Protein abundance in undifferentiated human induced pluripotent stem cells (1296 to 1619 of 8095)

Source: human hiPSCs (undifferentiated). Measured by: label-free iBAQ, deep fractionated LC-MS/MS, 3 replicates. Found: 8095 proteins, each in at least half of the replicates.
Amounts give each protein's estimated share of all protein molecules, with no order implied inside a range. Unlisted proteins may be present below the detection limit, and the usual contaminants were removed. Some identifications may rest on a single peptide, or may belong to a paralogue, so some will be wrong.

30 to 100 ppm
• ABCF2 ATP-binding cassette sub-family F member 2
• ACO1 Cytoplasmic aconitate hydratase
• ACSL4 Long-chain-fatty-acid--CoA ligase 4
• ADAM10 Disintegrin and metalloproteinase domain-containing protein 10
• ADNP Activity-dependent neuroprotector homeobox protein
• AIF1L Allograft inflammatory factor 1-like
• ALDH16A1 Aldehyde dehydrogenase family 16 member A1
• ALDH1B1 Aldehyde dehydrogenase X, mitochondrial
• ALDH4A1 Delta-1-pyrroline-5-carboxylate dehydrogenase, mitochondrial
• ALPL Alkaline phosphatase, tissue-nonspecific isozyme
• AP1G1 AP-1 complex subunit gamma-1
• AP2A2 AP-2 complex subunit alpha-2
• AP2S1 AP-2 complex subunit sigma
• ARFGAP2 ADP-ribosylation factor GTPase-activating protein 2
• ARFIP1 Arfaptin-1
• ARL6IP5 PRA1 family protein 3
• ARMT1 Damage-control phosphatase ARMT1
• ARPC5 Actin-related protein 2/3 complex subunit 5
• ASPSCR1 Tether containing UBX domain for GLUT4
• ATP5F1E ATP synthase F(1) complex subunit epsilon, mitochondrial
• ATP5PF ATP synthase peripheral stalk subunit F6, mitochondrial
• ATP6V1C1 V-type proton ATPase subunit C 1
• ATP6V1E1 V-type proton ATPase subunit E 1
• ATRN Attractin
• BDH2 Dehydrogenase/reductase SDR family member 6
• BOLA2 BolA-like protein 2
• BOP1 Ribosome biogenesis protein BOP1
• BPTF Nucleosome-remodeling factor subunit BPTF
• BRD2 Bromodomain-containing protein 2
• BRD4 Bromodomain-containing protein 4
• BTF3 Transcription factor BTF3
• BZW2 eIF5-mimic protein 1
• CAPNS1 Calpain small subunit 1
• CCAR1 Cell division cycle and apoptosis regulator protein 1
• CCDC124 Coiled-coil domain-containing protein 124
• CCDC6 Coiled-coil domain-containing protein 6
• CCNB1 G2/mitotic-specific cyclin-B1
• CD59 CD59 glycoprotein
• CDC73 Parafibromin
• CENPF Centromere protein F
• CHD7 Chromodomain-helicase-DNA-binding protein 7
• CHEK1 Serine/threonine-protein kinase Chk1
• CHMP4B Charged multivesicular body protein 4b
• CHTOP Chromatin target of PRMT1 protein
• CIP2A Protein CIP2A
• CISD2 CDGSH iron-sulfur domain-containing protein 2
• CLASP1 CLIP-associating protein 1
• COPS3 COP9 signalosome complex subunit 3
• COX7A2 Cytochrome c oxidase subunit 7A2, mitochondrial
• CPNE1 Copine-1
• CPSF2 Cleavage and polyadenylation specificity factor subunit 2
• CPSF7 Cleavage and polyadenylation specificity factor subunit 7
• CRK Adapter molecule crk
• CSRP1 Cysteine and glycine-rich protein 1
• CSTF1 Cleavage stimulation factor subunit 1
• CSTF2T Cleavage stimulation factor subunit 2 tau variant
• CUL4B Cullin-4B
• CXADR Coxsackievirus and adenovirus receptor
• CYB5A Cytochrome b5
• CYB5R3 NADH-cytochrome b5 reductase 3
• DAG1 Dystroglycan 1
• DBNL Drebrin-like protein
• DCAF13 DDB1- and CUL4-associated factor 13
• DDX20 Probable ATP-dependent RNA helicase DDX20
• DDX24 ATP-dependent RNA helicase DDX24
• DDX46 Probable ATP-dependent RNA helicase DDX46
• DHX29 ATP-dependent RNA helicase DHX29
• DHX57 Putative ATP-dependent RNA helicase DHX57
• DIABLO Diablo IAP-binding mitochondrial protein
• DNAAF5 Dynein axonemal assembly factor 5
• DNM1 Dynamin-1
• EEA1 Early endosome antigen 1
• EIF1 Eukaryotic translation initiation factor 1
• EIF1AX Eukaryotic translation initiation factor 1A, X-chromosomal
• EIF2AK4 eIF-2-alpha kinase GCN2
• EIF2B1 Translation initiation factor eIF2B subunit alpha
• EIF5B Eukaryotic translation initiation factor 5B
• ENSA Alpha-endosulfine
• ENY2 Transcription and mRNA export factor ENY2
• EPHA1 Ephrin type-A receptor 1
• EPN1 Epsin-1
• EXOSC4 Exosome complex component RRP41
• EXOSC5 Exosome complex component RRP46
• EXOSC8 Exosome complex component RRP43
• FANCI Fanconi anemia group I protein
• FBLIM1 Filamin-binding LIM protein 1
• FDXR NADPH:adrenodoxin oxidoreductase, mitochondrial
• FLII Protein flightless-1 homolog
• FLOT2 Flotillin-2
• FYN Tyrosine-protein kinase Fyn
• GALNT7 N-acetylgalactosaminyltransferase 7
• GATD3B Putative glutamine amidotransferase-like class 1 domain-containing protein 3B, mitochondrial
• GBF1 Golgi-specific brefeldin A-resistance guanine nucleotide exchange factor 1
• GEMIN4 Gem-associated protein 4
• GFM1 Elongation factor G, mitochondrial
• GFPT2 Glutamine--fructose-6-phosphate aminotransferase [isomerizing] 2
• GIGYF2 GRB10-interacting GYF protein 2
• GMFB Glia maturation factor beta
• GNAI3 Guanine nucleotide-binding protein G(i) subunit alpha-3
• GRHPR Glyoxylate reductase/hydroxypyruvate reductase
• GRPEL1 GrpE protein homolog 1, mitochondrial
• GRSF1 G-rich sequence factor 1
• GTF3C5 General transcription factor 3C polypeptide 5
• GTPBP4 GTP-binding protein 4
• HACD3 Very-long-chain (3R)-3-hydroxyacyl-CoA dehydratase 3
• HECW1 E3 ubiquitin-protein ligase HECW1
• HGS Hepatocyte growth factor-regulated tyrosine kinase substrate
• HMMR Hyaluronan mediated motility receptor
• HNRNPH2 Heterogeneous nuclear ribonucleoprotein H2
• HSPBP1 Hsp70-binding protein 1
• IARS2 Isoleucine--tRNA ligase, mitochondrial
• IK Protein Red
• IRF2BPL Probable E3 ubiquitin-protein ligase IRF2BPL
• IRGQ Immunity-related GTPase family Q protein
• IVNS1ABP Influenza virus NS1A-binding protein
• KNTC1 Kinetochore-associated protein 1
• KPNA4 Importin subunit alpha-3
• LAS1L Ribosomal biogenesis protein LAS1L
• LIN7A Protein lin-7 homolog A
• LLGL1 Lethal(2) giant larvae protein homolog 1
• LMAN2 Vesicular integral-membrane protein VIP36
• LPP Lipoma-preferred partner
• LSM2 U6 snRNA-associated Sm-like protein LSm2
• LSM3 U6 snRNA-associated Sm-like protein LSm3
• LSM4 U6 snRNA-associated Sm-like protein LSm4
• LSM7 U6 snRNA-associated Sm-like protein LSm7
• LSM8 U6 snRNA-associated Sm-like protein LSm8
• LYPLA1 Acyl-protein thioesterase 1
• LYPLA2 Acyl-protein thioesterase 2
• MAD1L1 Mitotic spindle assembly checkpoint protein MAD1
• MAD2L1 Mitotic spindle assembly checkpoint protein MAD2A
• MANF Mesencephalic astrocyte-derived neurotrophic factor
• MAP1S Microtubule-associated protein 1S
• MAT2B Methionine adenosyltransferase 2 subunit beta
• MDK Midkine
• ME2 NAD-dependent malic enzyme, mitochondrial
• METAP2 Methionine aminopeptidase 2
• METTL3 N(6)-adenosine-methyltransferase catalytic subunit METTL3
• MIX23 Protein MIX23
• MLEC Malectin
• MOB1B MOB kinase activator 1B
• MOV10 Helicase MOV-10
• MPST 3-mercaptopyruvate sulfurtransferase
• MRE11 Double-strand break repair protein MRE11
• MRPS22 Small ribosomal subunit protein mS22
• MTERF4 Transcription termination factor 4, mitochondrial
• MTHFD2 Bifunctional methylenetetrahydrofolate dehydrogenase/cyclohydrolase, mitochondrial
• MYO1C Unconventional myosin-Ic
• NANS N-acetylneuraminate-9-phosphate synthase
• NAPA Alpha-soluble NSF attachment protein
• NCAPH Condensin complex subunit 2
• NDC80 Kinetochore protein NDC80 homolog
• NDUFV1 NADH dehydrogenase [ubiquinone] flavoprotein 1, mitochondrial
• NEDD8 Ubiquitin-like protein NEDD8
• NIFK MKI67 FHA domain-interacting nucleolar phosphoprotein
• NME4 Nucleoside diphosphate kinase, mitochondrial
• NPC2 NPC intracellular cholesterol transporter 2
• NT5DC1 5'-nucleotidase domain-containing protein 1
• NTPCR Cancer-related nucleoside-triphosphatase
• NUP54 Nucleoporin p54
• NUP62 Nuclear pore glycoprotein p62
• NUP88 Nuclear pore complex protein Nup88
• NXF1 Nuclear RNA export factor 1
• NXN Nucleoredoxin
• OASL 2'-5'-oligoadenylate synthase-like protein
• OCIAD2 OCIA domain-containing protein 2
• OXCT1 Succinyl-CoA:3-ketoacid coenzyme A transferase 1, mitochondrial
• P0DOX8 Immunoglobulin lambda-1 light chain
• PAFAH1B2 Platelet-activating factor acetylhydrolase IB subunit alpha2
• PAPOLA Poly(A) polymerase alpha
• PCMT1 Protein-L-isoaspartate(D-aspartate) O-methyltransferase
• PDLIM5 PDZ and LIM domain protein 5
• PDLIM7 PDZ and LIM domain protein 7
• PDS5A Sister chromatid cohesion protein PDS5 homolog A
• PDS5B Sister chromatid cohesion protein PDS5 homolog B
• PDXDC1 Pyridoxal-dependent decarboxylase domain-containing protein 1
• PELP1 Proline-, glutamic acid- and leucine-rich protein 1
• PFDN5 Prefoldin subunit 5
• PFDN6 Prefoldin subunit 6
• PGM2 Phosphopentomutase
• PHF5A PHD finger-like domain-containing protein 5A
• PIK3C2B Phosphatidylinositol 4-phosphate 3-kinase C2 domain-containing subunit beta
• PITPNB Phosphatidylinositol transfer protein beta isoform
• PLEKHA5 Pleckstrin homology domain-containing family A member 5
• PLK1 Serine/threonine-protein kinase PLK1
• PLPBP Pyridoxal phosphate homeostasis protein
• PLXNA1 Plexin-A1
• PMPCA Mitochondrial-processing peptidase subunit alpha
• PNN Pinin
• POLD2 DNA polymerase delta subunit 2
• POLDIP3 Polymerase delta-interacting protein 3
• POLR1A DNA-directed RNA polymerase I subunit RPA1
• PPIH Peptidyl-prolyl cis-trans isomerase H
• PPM1A Protein phosphatase 1A
• PPP1CB Serine/threonine-protein phosphatase PP1-beta catalytic subunit
• PPP6R3 Serine/threonine-protein phosphatase 6 regulatory subunit 3
• PPT1 Palmitoyl-protein thioesterase 1
• PRKAR1A cAMP-dependent protein kinase type I-alpha regulatory subunit
• PRPF31 U4/U6 small nuclear ribonucleoprotein Prp31
• PRPF40A Pre-mRNA-processing factor 40 homolog A
• PRR36 Proline-rich protein 36
• PTCD3 Small ribosomal subunit protein mS39
• PTK2 Focal adhesion kinase 1
• PTPN1 Tyrosine-protein phosphatase non-receptor type 1
• PTPN11 Tyrosine-protein phosphatase non-receptor type 11
• PTPN23 Tyrosine-protein phosphatase non-receptor type 23
• PUM1 Pumilio homolog 1
• PWP1 Periodic tryptophan protein 1 homolog
• PWP2 Periodic tryptophan protein 2 homolog
• PXDN Peroxidasin homolog
• PYM1 Partner of Y14 and mago
• QKI KH domain-containing RNA-binding protein QKI
• RAB18 Ras-related protein Rab-18
• RAB2A Ras-related protein Rab-2A
• RAB2B Ras-related protein Rab-2B
• RAI14 Ankycorbin
• RALB Ras-related protein Ral-B
• RAP1GDS1 Rap1 GTPase-GDP dissociation stimulator 1
• RAVER1 Ribonucleoprotein PTB-binding 1
• RBM28 RNA-binding protein 28
• RCN2 Reticulocalbin-2
• RFC3 Replication factor C subunit 3
• RFC5 Replication factor C subunit 5
• RIDA 2-iminobutanoate/2-iminopropanoate deaminase
• RNF20 E3 ubiquitin-protein ligase BRE1A
• RNF40 E3 ubiquitin-protein ligase BRE1B
• RNMT mRNA cap guanine-N(7) methyltransferase
• RNPEP Aminopeptidase B
• RO60 RNA-binding protein RO60
• RPAP3 RNA polymerase II-associated protein 3
• RPL22L1 Ribosomal protein eL22-like
• RPS27L Ribosomal protein eS27-like
• RRAS2 Ras-related protein R-Ras2
• RRP9 U3 small nucleolar RNA-interacting protein 2
• RTF1 RNA polymerase-associated protein RTF1 homolog
• SACM1L Phosphatidylinositol-3-phosphatase SAC1
• SAMHD1 Deoxynucleoside triphosphate triphosphohydrolase SAMHD1
• SARS2 Serine--tRNA ligase, mitochondrial
• SART1 U4/U6.U5 tri-snRNP-associated protein 1
• SCFD1 Sec1 family domain-containing protein 1
• SEC22B Vesicle-trafficking protein SEC22b
• SEC23B Protein transport protein Sec23B
• SEC23IP SEC23-interacting protein
• SENP8 Sentrin-specific protease 8
• SF3B6 Splicing factor 3B subunit 6
• SH3BGRL Adapter SH3BGRL
• SH3BGRL3 SH3 domain-binding glutamic acid-rich-like protein 3
• SH3PXD2B SH3 and PX domain-containing protein 2B
• SHMT1 Serine hydroxymethyltransferase, cytosolic
• SHPK Sedoheptulokinase
• SIN3A Paired amphipathic helix protein Sin3a
• SLC29A1 Equilibrative nucleoside transporter 1
• SMARCA1 SWI/SNF-related matrix-associated actin-dependent regulator of chromatin subfamily A member 1
• SMARCB1 SWI/SNF-related matrix-associated actin-dependent regulator of chromatin subfamily B member 1
• SMARCE1 SWI/SNF-related matrix-associated actin-dependent regulator of chromatin subfamily E member 1
• SMNDC1 Survival of motor neuron-related-splicing factor 30
• SNRNP40 U5 small nuclear ribonucleoprotein 40 kDa protein
• SNRPA U1 small nuclear ribonucleoprotein A
• SNX1 Sorting nexin-1
• SNX12 Sorting nexin-12
• SNX27 Sorting nexin-27
• SNX6 Sorting nexin-6
• SORL1 Sortilin-related receptor
• SPATS2L SPATS2-like protein
• SPCS3 Signal peptidase complex subunit 3
• SPINT1 Kunitz-type protease inhibitor 1
• SQSTM1 Sequestosome-1
• SRP72 Signal recognition particle subunit SRP72
• SRPK1 SRSF protein kinase 1
• SRPRA Signal recognition particle receptor subunit alpha
• SRPRB Signal recognition particle receptor subunit beta
• SRSF10 Serine/arginine-rich splicing factor 10
• SRSF4 Serine/arginine-rich splicing factor 4
• SSR1 Translocon-associated protein subunit alpha
• STK26 Serine/threonine-protein kinase 26
• STMN2 Stathmin-2
• SUB1 Activated RNA polymerase II transcriptional coactivator p15
• SUCLA2 Succinate--CoA ligase [ADP-forming] subunit beta, mitochondrial
• SYAP1 Synapse-associated protein 1
• SYMPK Symplekin
• SYNE2 Nesprin-2
• TAF15 TATA-binding protein-associated factor 2N
• TBC1D15 TBC1 domain family member 15
• TCOF1 Treacle protein
• TFG Protein TFG
• THYN1 Thymocyte nuclear protein 1
• TIAL1 Nucleolysin TIAR
• TK1 Thymidine kinase, cytosolic
• TLN2 Talin-2
• TM9SF3 Transmembrane 9 superfamily member 3
• TMED7 Transmembrane emp24 domain-containing protein 7
• TMSB4X Thymosin beta-4
• TOMM34 Mitochondrial import receptor subunit TOM34
• TPD52L2 Tumor protein D54
• TRIM33 E3 ubiquitin-protein ligase TRIM33
• TRMT10C tRNA methyltransferase 10 homolog C
• TSNAX Translin-associated protein X
• TUBA4A Tubulin alpha-4A chain
• TWF2 Twinfilin-2
• TXNDC12 Thioredoxin domain-containing protein 12
• TXNDC9 Thioredoxin domain-containing protein 9
• TXNRD1 Thioredoxin reductase 1, cytoplasmic
• UBA6 Ubiquitin-like modifier-activating enzyme 6
• UBAP2 Ubiquitin-associated protein 2
• UBE2S Ubiquitin-conjugating enzyme E2 S
• UQCRH Cytochrome b-c1 complex subunit 6, mitochondrial
• USP11 Ubiquitin carboxyl-terminal hydrolase 11
• USP39 Ubiquitin carboxyl-terminal hydrolase 39
• UTRN Utrophin
• VAT1L Synaptic vesicle membrane protein VAT-1 homolog-like
• VBP1 Prefoldin subunit 3
• VPS29 Vacuolar protein sorting-associated protein 29
• VPS4B Vacuolar protein sorting-associated protein 4B
• VSNL1 Visinin-like protein 1
• WDR12 Ribosome biogenesis protein WDR12
• WDR5 WD repeat-containing protein 5
• WDR77 Methylosome protein WDR77
• XPNPEP1 Xaa-Pro aminopeptidase 1
• XPOT Exportin-T
• YKT6 Synaptobrevin homolog YKT6
• YTHDF3 YTH domain-containing family protein 3
• ZNF207 BUB3-interacting and GLEBS motif-containing protein ZNF207
• ZNF326 DBIRD complex subunit ZNF326
• ZW10 Centromere/kinetochore protein zw10 homolog